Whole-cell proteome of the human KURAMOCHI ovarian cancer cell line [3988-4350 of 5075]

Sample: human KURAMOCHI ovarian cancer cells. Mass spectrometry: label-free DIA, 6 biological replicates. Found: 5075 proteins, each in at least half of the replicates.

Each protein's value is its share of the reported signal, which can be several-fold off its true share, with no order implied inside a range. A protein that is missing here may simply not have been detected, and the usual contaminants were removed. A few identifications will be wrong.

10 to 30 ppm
ABCB6
ABCC3
ABCC4
ACBD6
ACBD7
ACSF3
ACSS3
ADGRG1
AKR1C3
AKT1S1
ANKHD1
APOOL
ARAF
ARHGAP18
ARHGEF7
ARIH2
ARL2BP
ARL5A
ARMCX3
ARSA
AS3MT
ASF1A
ATE1
ATG2A
ATP2C1
AUP1
B3GLCT
BABAM1
BAZ2A
BCL10
BET1L
BID
BPTF
BRAT1
C1GALT1C1
C1orf52
C5orf22
C9orf50
CACNA2D1
CBLB
CC2D1B
CCDC102A
CEP170B
CEP55
CERT1
CHD8
CHEK2
CHLSN
CHM
CHUK
CLGN
CLIC5
CMC2
CMSS1
CNNM3
CNOT9
COBLL1
COIL
COL4A1
COMMD3
COQ5
COQ6
CORO1A
CUL7
CYB5R2
CYP1B1
CYP20A1
DBR1
DCAF1
DCAF6
DCLK1
DDR1
DDX20
DDX41
DDX52
DHX37
DHX38
DICER1
DLG3
DNAH8
DNAJC16
DNASE2
DPY19L1
DSN1
DVL3
ECSIT
EDEM3
EFR3A
EGLN1
EHBP1
EHD3
ELOVL1
ERBB2
ERGIC2
EYA3
F8A1
FAM117B
FAM120C
FANCD2
FARS2
FBXO17
FBXO22
FCF1
FKBP15
FNDC3B
FRMD8
FTL
GAB2
GABARAPL2
GALNT1
GAMT
GCA
GDPD5
GGA1
GGT7
GLA
GLTP
GNPDA2
GOLM1
GOLPH3L
GPATCH4
GRAMD1A
GTF2H2/GTF2H2C
GTF3C3
GTSE1
HELZ2
HIF1AN
HPDL
IFT172
IMP4
INTS10
INTS11
ITGB8
KDSR
KIAA2013
KIDINS220
KIF4A
KIFBP
L3HYPDH
LAMA3
LAMC2
LANCL2
LBH
LDB1
LDLRAP1
LIPA
LRATD2
LRCH1
LRRC14
LRRC41
LRRC8C
LRRC8D
LRRFIP2
MAGED1
MANBA
MAP4K5
MED15
MED17
MED20
MED29
MEN1
METAP2
METTL13
METTL16
MFAP1
MFF
MFSD1
MFSD3
MINPP1
MORF4L2
MPC2
MRPL14
MRPL32
MRPS31
MTG1
MYCBP2
MZT2A
NAA35
NAV1
NFKBIB
NKRF
NOL10
NOP10
NOP16
NOVA1
NR2F2
NR3C1
NSMCE4A
NUDT1
NUF2
OAS1
ORC3
ORC4
OSBPL8
OTUD7B
PALM
PARP10
PAXBP1
PCDH7
PCIF1
PDCD2L
PDZD11
PEG10
PEX16
PHKA2
PIP5K1A
PKP4
PLEKHA7
PLEKHG3
PNO1
POLR3A
POLR3D
POLR3F
POP5
PPFIA4/PPFIA1
PPP1R10
PPP1R8
PPP1R9B
PPP2R1B
PPWD1
PRC1
PRKCA
PRRC1
PTDSS2
PTGR3
PTP4A2/PTP4A1
PTRH2
PUDP
PWP1
QTRT2
RAB3A
RAB8A
RALGAPB
RAMAC
RAP1GAP
RAP2B
RASA1
RBM42
RBMXL1
RBPMS
REL
REXO4
RFC1
RHBDD1
RHOB
RING1
RIOK1
RIOX1
RNF126
RNGTT
RPS19BP1
RPS6KA4
RPS6KB1
RPTOR
RRM2
RTF2
SAAL1
SCAF11
SCAMP2
SCARB1
SCLY
SCYL2
SDF2
SDF2L1
SETD7
SHPK
SIPA1
SIPA1L3
SIRT2
SLC33A1
SLC44A2
SLC67A1
SMIM20
SNX7
SPC25
SPICE1
SRSF4
STAG2
STAT2
STAT5B
STAT6
STK11IP
STX8
SUMF1
SURF1
SURF6
TACC1
TACC3
TAF9
TBC1D22A
TDP2
TEX264
TIMM10
TMEM209
TMEM223
TMEM59
TMF1
TOM1
TRAF2
TRIM2
TRIM24
TRUB1
TSC2
TSC22D2
TSEN34
TUT4
TXNIP
TYMS
TYW5
UBE2R2
UBE3A
UBQLN2
UBR1
UEVLD
UGGT2
UPF3B
USP28
UVRAG
UXT
VIRMA
VPS50
VTI1B
WASHC5
WDR48
WIZ
WT1
XAB2
XIAP
YBX2
YEATS4
YTHDC1
YY1
ZBTB10
ZC3H7A
ZFAND1
ZFC3H1
ZFP91
ZMIZ2
ZNF280C
ZNF512B
ZNF629
ZWILCH

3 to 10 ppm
CASP2
CENPB
COQ9
CPPED1
EIF1AD
ETFDH
EXD2
FAM107B
GTPBP6
HERC2
ITGA6
LSM1
LSM14B
MIDEAS
NDUFAF4
NVL
TFIP11
TOMM20
TRMT1
TRMT61A
UBASH3A